Tax1-binding protein 3 (TAX1BP3) in Canis lupus [E2R7R0]

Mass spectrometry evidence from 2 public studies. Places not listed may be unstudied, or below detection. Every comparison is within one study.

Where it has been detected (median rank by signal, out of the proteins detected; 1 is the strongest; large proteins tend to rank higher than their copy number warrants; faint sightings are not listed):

endothelial colony-forming cells: no. 860 of 7200 (1 study)

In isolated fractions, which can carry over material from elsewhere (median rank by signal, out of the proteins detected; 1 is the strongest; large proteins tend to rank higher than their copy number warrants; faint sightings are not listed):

jejunum, mucus: no. 440 of 3500 (1 study)
duodenum, mucus: no. 470 of 3300 (1 study)
proximal colon, mucus: no. 490 of 3200 (1 study)
ileum, mucus: no. 510 of 3100 (1 study)
cecum, mucus: no. 570 of 2700 (1 study)
distal colon, mucus: no. 680 of 3600 (1 study)